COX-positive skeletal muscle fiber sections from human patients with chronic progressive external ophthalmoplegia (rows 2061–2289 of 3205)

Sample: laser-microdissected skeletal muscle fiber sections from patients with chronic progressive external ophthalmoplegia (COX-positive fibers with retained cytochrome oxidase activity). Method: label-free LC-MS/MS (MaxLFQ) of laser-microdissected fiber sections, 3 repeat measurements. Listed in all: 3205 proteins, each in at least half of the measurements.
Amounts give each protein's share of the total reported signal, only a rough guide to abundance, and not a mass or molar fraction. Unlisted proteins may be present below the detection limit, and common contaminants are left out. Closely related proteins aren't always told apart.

2061. LIMS1 – LIM and senescent cell antigen-like-containing domain protein 1  2.4 ppm
2062. SCCPDH – Saccharopine dehydrogenase-like oxidoreductase  2.4 ppm, seen in 2 of 3
2063. CUL4B – Cullin-4B  2.4 ppm, seen in 2 of 3
2064. MRPS5 – Small ribosomal subunit protein uS5m  2.4 ppm
2065. PLOD3 – Multifunctional procollagen lysine hydroxylase and glycosyltransferase LH3  2.4 ppm, seen in 2 of 3
2066. SEC31A – Protein transport protein Sec31A  2.4 ppm
2067. PCYT1A – Choline-phosphate cytidylyltransferase A  2.4 ppm
2068. GSS – Glutathione synthetase  2.4 ppm
2069. HSPA14 – Heat shock 70 kDa protein 14  2.4 ppm, seen in 2 of 3
2070. MAP3K5 – Mitogen-activated protein kinase kinase kinase 5  2.4 ppm, seen in 2 of 3
2071. HPRT1 – Hypoxanthine-guanine phosphoribosyltransferase  2.4 ppm
2072. PRKCA – Protein kinase C alpha type  2.4 ppm
2073. TOMM70 – Mitochondrial import receptor subunit TOM70  2.4 ppm, seen in 2 of 3
2074. GRK2 – Beta-adrenergic receptor kinase 1  2.4 ppm, seen in 2 of 3
2075. TPBG – Trophoblast glycoprotein  2.4 ppm, seen in 2 of 3
2076. VPS39 – Vam6/Vps39-like protein  2.4 ppm
2077. MTX1 – Metaxin-1  2.4 ppm, seen in 2 of 3
2078. EFTUD2 – 116 kDa U5 small nuclear ribonucleoprotein component  2.4 ppm
2079. COMMD9 – COMM domain-containing protein 9  2.4 ppm, seen in 2 of 3
2080. PSD3 – PH and SEC7 domain-containing protein 3  2.4 ppm, seen in 2 of 3
2081. ASB1 – Ankyrin repeat and SOCS box protein 1  2.4 ppm, seen in 2 of 3
2082. PPIF – Peptidyl-prolyl cis-trans isomerase F, mitochondrial  2.4 ppm, seen in 2 of 3
2083. ZNF512 – Zinc finger protein 512  2.4 ppm, seen in 2 of 3
2084. CORO7 – Coronin-7  2.4 ppm, seen in 2 of 3
2085. PGP – Glycerol-3-phosphate phosphatase  2.4 ppm
2086. WASHC2C – WASH complex subunit 2C  2.4 ppm, seen in 2 of 3
2087. BCAR1 – Breast cancer anti-estrogen resistance protein 1  2.4 ppm, seen in 2 of 3
2088. FXN – Frataxin, mitochondrial  2.4 ppm, seen in 2 of 3
2089. FBXO7 – F-box only protein 7  2.4 ppm, seen in 2 of 3
2090. FAM91A1 – Protein FAM91A1  2.3 ppm, seen in 2 of 3
2091. NUP133 – Nuclear pore complex protein Nup133  2.3 ppm
2092. PTK2 – Focal adhesion kinase 1  2.3 ppm
2093. CBX5 – Chromobox protein homolog 5  2.3 ppm
2094. SF3A1 – Splicing factor 3A subunit 1  2.3 ppm
2095. DDX41 – Probable ATP-dependent RNA helicase DDX41  2.3 ppm, seen in 2 of 3
2096. MIOS – GATOR2 complex protein MIOS  2.3 ppm
2097. EIF4B – Eukaryotic translation initiation factor 4B  2.3 ppm
2098. SLC15A4 – Solute carrier family 15 member 4  2.3 ppm, seen in 2 of 3
2099. PNN – Pinin  2.3 ppm, seen in 2 of 3
2100. RAF1 – RAF proto-oncogene serine/threonine-protein kinase  2.3 ppm, seen in 2 of 3
2101. PDCD6IP – Programmed cell death 6-interacting protein  2.3 ppm
2102. SH3GLB2 – Endophilin-B2  2.3 ppm, seen in 2 of 3
2103. FSCN1 – Fascin  2.3 ppm
2104. DAZAP1 – DAZ-associated protein 1  2.3 ppm, seen in 2 of 3
2105. RAP2C – Ras-related protein Rap-2c  2.3 ppm, seen in 2 of 3
2106. CDV3 – Protein CDV3 homolog  2.3 ppm, seen in 2 of 3
2107. IQGAP3 – Ras GTPase-activating-like protein IQGAP3  2.3 ppm, seen in 2 of 3
2108. RTCB – RNA-splicing ligase RtcB homolog  2.3 ppm
2109. MRPL19 – Large ribosomal subunit protein bL19m  2.3 ppm, seen in 2 of 3
2110. SELENOO – Protein adenylyltransferase SelO, mitochondrial  2.3 ppm, seen in 2 of 3
2111. CD109 – CD109 antigen  2.3 ppm, seen in 2 of 3
2112. RBM6 – RNA-binding protein 6  2.3 ppm
2113. MED1 – Mediator of RNA polymerase II transcription subunit 1  2.3 ppm, seen in 2 of 3
2114. ARHGDIA – Rho GDP-dissociation inhibitor 1  2.3 ppm
2115. SRP68 – Signal recognition particle subunit SRP68  2.3 ppm, seen in 2 of 3
2116. SHC1 – SHC-transforming protein 1  2.3 ppm
2117. GPX1 – Glutathione peroxidase 1  2.3 ppm, seen in 2 of 3
2118. SPTY2D1 – Protein SPT2 homolog  2.2 ppm, seen in 2 of 3
2119. CISD2 – CDGSH iron-sulfur domain-containing protein 2  2.2 ppm, seen in 2 of 3
2120. TBC1D22A – TBC1 domain family member 22A  2.2 ppm, seen in 2 of 3
2121. KDM3A – Lysine-specific demethylase 3A  2.2 ppm, seen in 2 of 3
2122. HYPK – Huntingtin-interacting protein K  2.2 ppm, seen in 2 of 3
2123. TMX1 – Thioredoxin-related transmembrane protein 1  2.2 ppm, seen in 2 of 3
2124. VPS26A – Vacuolar protein sorting-associated protein 26A  2.2 ppm
2125. DNPEP – Aspartyl aminopeptidase  2.2 ppm
2126. HPS6 – BLOC-2 complex member HPS6  2.2 ppm, seen in 2 of 3
2127. CBX8 – Chromobox protein homolog 8  2.2 ppm, seen in 2 of 3
2128. GPKOW – G-patch domain and KOW motifs-containing protein  2.2 ppm, seen in 2 of 3
2129. SYNE2 – Nesprin-2  2.2 ppm
2130. FMNL2 – Formin-like protein 2  2.2 ppm, seen in 2 of 3
2131. PPAT – Amidophosphoribosyltransferase  2.2 ppm, seen in 2 of 3
2132. SNRNP200 – U5 small nuclear ribonucleoprotein 200 kDa helicase  2.2 ppm
2133. CYLD – Ubiquitin carboxyl-terminal hydrolase CYLD  2.2 ppm
2134. UBXN1 – UBX domain-containing protein 1  2.2 ppm, seen in 2 of 3
2135. FARSB – Phenylalanine--tRNA ligase beta subunit  2.2 ppm
2136. UGGT2 – UDP-glucose:glycoprotein glucosyltransferase 2  2.2 ppm, seen in 2 of 3
2137. DHX34 – Probable ATP-dependent RNA helicase DHX34  2.2 ppm
2138. HNRNPC – Heterogeneous nuclear ribonucleoproteins C1/C2  2.2 ppm, seen in 2 of 3
2139. DDX23 – Probable ATP-dependent RNA helicase DDX23  2.2 ppm
2140. CDCA7L – Cell division cycle-associated 7-like protein  2.2 ppm, seen in 2 of 3
2141. CDC37L1 – Hsp90 co-chaperone Cdc37-like 1  2.2 ppm, seen in 2 of 3
2142. ACOX3 – Peroxisomal acyl-coenzyme A oxidase 3  2.2 ppm, seen in 2 of 3
2143. FSAF1 – 40S small subunit processome assembly factor 1  2.2 ppm, seen in 2 of 3
2144. MT-ND1 – NADH-ubiquinone oxidoreductase chain 1  2.2 ppm
2145. AHCYL2 – Adenosylhomocysteinase 3  2.2 ppm, seen in 2 of 3
2146. IFT140 – Intraflagellar transport protein 140 homolog  2.2 ppm, seen in 2 of 3
2147. CSNK1A1/CSNK1A1L – Casein kinase I isoform alpha  2.2 ppm, seen in 2 of 3
2148. ALPK3 – Alpha-protein kinase 3  2.2 ppm
2149. EIF3G – Eukaryotic translation initiation factor 3 subunit G  2.2 ppm, seen in 2 of 3
2150. PLEKHA5 – Pleckstrin homology domain-containing family A member 5  2.2 ppm
2151. FAM120C – Constitutive coactivator of PPAR-gamma-like protein 2  2.2 ppm, seen in 2 of 3
2152. PDXK – Pyridoxal kinase  2.2 ppm
2153. AHCTF1 – Protein ELYS  2.2 ppm, seen in 2 of 3
2154. SEC23A – Protein transport protein Sec23A  2.2 ppm
2155. AGPAT3 – 1-acyl-sn-glycerol-3-phosphate acyltransferase gamma  2.2 ppm, seen in 2 of 3
2156. LARS1 – Leucine--tRNA ligase, cytoplasmic  2.2 ppm, seen in 2 of 3
2157. NOP16 – Nucleolar protein 16  2.2 ppm, seen in 2 of 3
2158. TYMP – Thymidine phosphorylase  2.2 ppm
2159. CNOT2 – CCR4-NOT transcription complex subunit 2  2.2 ppm, seen in 2 of 3
2160. ADAM15 – Disintegrin and metalloproteinase domain-containing protein 15  2.2 ppm, seen in 2 of 3
2161. MACROH2A2 – Core histone macro-H2A.2  2.2 ppm
2162. GLTP – Glycolipid transfer protein  2.2 ppm, seen in 2 of 3
2163. RFC1 – Replication factor C subunit 1  2.1 ppm, seen in 2 of 3
2164. STOM – Stomatin  2.1 ppm, seen in 2 of 3
2165. COL14A1 – Collagen alpha-1(XIV) chain  2.1 ppm
2166. PRPF39 – Pre-mRNA-processing factor 39  2.1 ppm, seen in 2 of 3
2167. RAB3GAP1 – Rab3 GTPase-activating protein catalytic subunit  2.1 ppm, seen in 2 of 3
2168. LRP1 – Prolow-density lipoprotein receptor-related protein 1  2.1 ppm
2169. RPL18 – Large ribosomal subunit protein eL18  2.1 ppm
2170. PLS3 – Plastin-3  2.1 ppm
2171. MRPS28 – Small ribosomal subunit protein bS1m  2.1 ppm
2172. DUT – Deoxyuridine 5'-triphosphate nucleotidohydrolase, mitochondrial  2.1 ppm
2173. CSTF1 – Cleavage stimulation factor subunit 1  2.1 ppm, seen in 2 of 3
2174. RPS5 – Small ribosomal subunit protein uS7  2.1 ppm, seen in 2 of 3
2175. TIMM21 – Mitochondrial import inner membrane translocase subunit Tim21  2.1 ppm, seen in 2 of 3
2176. TAOK1 – Serine/threonine-protein kinase TAO1  2.1 ppm, seen in 2 of 3
2177. SLC4A7 – Sodium bicarbonate cotransporter 3  2.1 ppm
2178. SMC3 – Structural maintenance of chromosomes protein 3  2.1 ppm
2179. BCAP29 – B-cell receptor-associated protein 29  2.1 ppm
2180. ROCK2 – Rho-associated protein kinase 2  2.1 ppm
2181. SLC38A10 – Solute carrier family 38 member 10  2.1 ppm
2182. VARS1 – Valine--tRNA ligase  2.1 ppm
2183. P3H3 – Prolyl 3-hydroxylase 3  2.1 ppm, seen in 2 of 3
2184. HELZ2 – 3'-5' exoribonuclease HELZ2  2.1 ppm, seen in 2 of 3
2185. YES1 – Tyrosine-protein kinase Yes  2.1 ppm, seen in 2 of 3
2186. USP15 – Ubiquitin carboxyl-terminal hydrolase 15  2.1 ppm
2187. TMT1A – Thiol S-methyltransferase TMT1A  2.1 ppm
2188. MLYCD – Malonyl-CoA decarboxylase, mitochondrial  2.1 ppm
2189. SMCHD1 – Structural maintenance of chromosomes flexible hinge domain-containing protein 1  2.1 ppm
2190. AGO2 – Protein argonaute-2  2.1 ppm
2191. RFC2 – Replication factor C subunit 2  2.1 ppm, seen in 2 of 3
2192. HSD17B8 – (3R)-3-hydroxyacyl-CoA dehydrogenase  2.1 ppm, seen in 2 of 3
2193. SET – Protein SET  2.1 ppm
2194. BSDC1 – BSD domain-containing protein 1  2.1 ppm, seen in 2 of 3
2195. PRKCD – Protein kinase C delta type  2.1 ppm
2196. LMAN2L – VIP36-like protein  2.1 ppm, seen in 2 of 3
2197. ITIH2 – Inter-alpha-trypsin inhibitor heavy chain H2  2.1 ppm
2198. MFN1 – Mitofusin-1  2.1 ppm, seen in 2 of 3
2199. MAPK1 – Mitogen-activated protein kinase 1  2.1 ppm, seen in 2 of 3
2200. LIG1 – DNA ligase 1  2 ppm
2201. GNA11 – Guanine nucleotide-binding protein subunit alpha-11  2 ppm, seen in 2 of 3
2202. ARL1 – ADP-ribosylation factor-like protein 1  2 ppm, seen in 2 of 3
2203. DOK3 – Docking protein 3  2 ppm, seen in 2 of 3
2204. SND1 – Staphylococcal nuclease domain-containing protein 1  2 ppm
2205. GGACT – Gamma-glutamylaminecyclotransferase  2 ppm, seen in 2 of 3
2206. CDC23 – Cell division cycle protein 23 homolog  2 ppm, seen in 2 of 3
2207. C2CD5 – C2 domain-containing protein 5  2 ppm, seen in 2 of 3
2208. DKC1 – H/ACA ribonucleoprotein complex subunit DKC1  2 ppm
2209. TMEM70 – Transmembrane protein 70, mitochondrial  2 ppm, seen in 2 of 3
2210. HS1BP3 – HCLS1-binding protein 3  2 ppm, seen in 2 of 3
2211. NPEPL1 – Probable aminopeptidase NPEPL1  2 ppm, seen in 2 of 3
2212. EXOSC10 – Exosome complex component 10  2 ppm
2213. ANKRD52 – Serine/threonine-protein phosphatase 6 regulatory ankyrin repeat subunit C  2 ppm
2214. NCDN – Neurochondrin  2 ppm, seen in 2 of 3
2215. IPO9 – Importin-9  2 ppm, seen in 2 of 3
2216. GTPBP4 – GTP-binding protein 4  2 ppm, seen in 2 of 3
2217. AHSA1 – Activator of 90 kDa heat shock protein ATPase homolog 1  2 ppm, seen in 2 of 3
2218. SMARCA4 – SWI/SNF-related matrix-associated actin-dependent regulator of chromatin subfamily A member 4  2 ppm, seen in 2 of 3
2219. MAP1LC3B/MAP1LC3B2/MAP1LC3A – Microtubule-associated protein 1 light chain 3 beta  2 ppm, seen in 2 of 3
2220. PDPR – Pyruvate dehydrogenase phosphatase regulatory subunit, mitochondrial  2 ppm, seen in 2 of 3
2221. IGFBP3 – Insulin-like growth factor-binding protein 3  2 ppm, seen in 2 of 3
2222. ANKRD17 – Ankyrin repeat domain-containing protein 17  2 ppm, seen in 2 of 3
2223. DDX54 – ATP-dependent RNA helicase DDX54  2 ppm, seen in 2 of 3
2224. RAP1A – Ras-related protein Rap-1A  2 ppm
2225. CDK9 – Cyclin-dependent kinase 9  2 ppm
2226. ATP6V1F – V-type proton ATPase subunit F  2 ppm, seen in 2 of 3
2227. RBM26 – RNA-binding protein 26  2 ppm, seen in 2 of 3
2228. ASPM – Abnormal spindle-like microcephaly-associated protein  2 ppm, seen in 2 of 3
2229. PTP4A2 – Protein tyrosine phosphatase type IVA 2  2 ppm, seen in 2 of 3
2230. RIC8A – Chaperone Ric-8A  2 ppm
2231. TPD52L2 – Tumor protein D54  2 ppm
2232. IVD – Isovaleryl-CoA dehydrogenase, mitochondrial  2 ppm
2233. USP39 – Ubiquitin carboxyl-terminal hydrolase 39  2 ppm, seen in 2 of 3
2234. UBE2I – SUMO-conjugating enzyme UBC9  2 ppm, seen in 2 of 3
2235. EIF2S1 – Eukaryotic translation initiation factor 2 subunit 1  2 ppm, seen in 2 of 3
2236. PPWD1 – Peptidylprolyl isomerase domain and WD repeat-containing protein 1  2 ppm, seen in 2 of 3
2237. CNDP2 – Cytosolic non-specific dipeptidase  2 ppm
2238. CNPY2 – Protein canopy homolog 2  2 ppm, seen in 2 of 3
2239. NUP107 – Nuclear pore complex protein Nup107  1.9 ppm, seen in 2 of 3
2240. TACO1 – Translational activator of cytochrome c oxidase 1  1.9 ppm, seen in 2 of 3
2241. RTRAF – RNA transcription, translation and transport factor protein  1.9 ppm
2242. VAMP5 – Vesicle-associated membrane protein 5  1.9 ppm, seen in 2 of 3
2243. PI4KB – Phosphatidylinositol 4-kinase beta  1.9 ppm, seen in 2 of 3
2244. XRCC5 – X-ray repair cross-complementing protein 5  1.9 ppm
2245. KIF4A – Chromosome-associated kinesin KIF4A  1.9 ppm, seen in 2 of 3
2246. EIF2AK2 – Interferon-induced, double-stranded RNA-activated protein kinase  1.9 ppm, seen in 2 of 3
2247. CLINT1 – Clathrin interactor 1  1.9 ppm
2248. TRIM32 – E3 ubiquitin-protein ligase TRIM32  1.9 ppm
2249. MIA3 – Transport and Golgi organization protein 1 homolog  1.9 ppm, seen in 2 of 3
2250. COPB1 – Coatomer subunit beta  1.9 ppm, seen in 2 of 3
2251. PALS2 – Protein PALS2  1.9 ppm
2252. CUL5 – Cullin-5  1.9 ppm
2253. JCAD – Junctional cadherin 5-associated protein  1.9 ppm, seen in 2 of 3
2254. SEMA4C – Semaphorin-4C  1.9 ppm
2255. COPS7A – COP9 signalosome complex subunit 7a  1.9 ppm
2256. SARS1 – Serine--tRNA ligase, cytoplasmic  1.9 ppm, seen in 2 of 3
2257. LRRC8A – Volume-regulated anion channel subunit LRRC8A  1.9 ppm
2258. UBE2M – NEDD8-conjugating enzyme Ubc12  1.9 ppm
2259. COPA – Coatomer subunit alpha  1.9 ppm
2260. SULT1A3/SULT1A4 – Sulfotransferase 1A3  1.9 ppm, seen in 2 of 3
2261. RPL35A – Large ribosomal subunit protein eL33  1.9 ppm
2262. RRAS2 – Ras-related protein R-Ras2  1.9 ppm
2263. PHLDB1 – Pleckstrin homology-like domain family B member 1  1.9 ppm
2264. ZFAND3 – AN1-type zinc finger protein 3  1.9 ppm, seen in 2 of 3
2265. CAMK2D – Calcium/calmodulin-dependent protein kinase type II subunit delta  1.9 ppm
2266. THBS1 – Thrombospondin-1  1.9 ppm
2267. MFF – Mitochondrial fission factor  1.9 ppm, seen in 2 of 3
2268. TRIM56 – E3 ubiquitin-protein ligase TRIM56  1.9 ppm, seen in 2 of 3
2269. FAT4 – Protocadherin Fat 4  1.9 ppm
2270. CCDC127 – Coiled-coil domain-containing protein 127  1.9 ppm, seen in 2 of 3
2271. GBA1 – Lysosomal acid glucosylceramidase  1.9 ppm
2272. STK38L – Serine/threonine-protein kinase 38-like  1.9 ppm, seen in 2 of 3
2273. PPA2 – Inorganic pyrophosphatase 2, mitochondrial  1.9 ppm
2274. NANS – N-acetylneuraminate-9-phosphate synthase  1.9 ppm, seen in 2 of 3
2275. USP11 – Ubiquitin carboxyl-terminal hydrolase 11  1.9 ppm, seen in 2 of 3
2276. STRIP1 – Striatin-interacting protein 1  1.8 ppm, seen in 2 of 3
2277. FAM210A – Protein FAM210A  1.8 ppm
2278. MRPL2 – Large ribosomal subunit protein uL2m  1.8 ppm, seen in 2 of 3
2279. MRPL4 – Large ribosomal subunit protein uL4m  1.8 ppm, seen in 2 of 3
2280. ANKFY1 – Rabankyrin-5  1.8 ppm
2281. TRAF2 – TNF receptor-associated factor 2  1.8 ppm
2282. USP20 – Ubiquitin carboxyl-terminal hydrolase 20  1.8 ppm
2283. GTPBP1 – GTP-binding protein 1  1.8 ppm, seen in 2 of 3
2284. AKAP1 – A-kinase anchor protein 1, mitochondrial  1.8 ppm
2285. DCAF6 – DDB1- and CUL4-associated factor 6  1.8 ppm, seen in 2 of 3
2286. ARMCX2 – Armadillo repeat-containing X-linked protein 2  1.8 ppm, seen in 2 of 3
2287. NUFIP2 – FMR1-interacting protein NUFIP2  1.8 ppm
2288. MRPL33 – Large ribosomal subunit protein bL33m  1.8 ppm, seen in 2 of 3
2289. LSM8 – U6 snRNA-associated Sm-like protein LSm8  1.8 ppm, seen in 2 of 3